## Os02g0608400, Mitochondrial proton/calcium exchanger protein in Oryza sativa

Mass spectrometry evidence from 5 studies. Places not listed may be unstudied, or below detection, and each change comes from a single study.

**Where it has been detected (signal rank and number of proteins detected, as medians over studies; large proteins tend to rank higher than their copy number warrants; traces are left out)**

seedling; #2000 of 4200 (1 study)
seed; #3100 of 6000 (1 study)
leaf; #3900 of 7700 (4 studies, 1400 to 5800)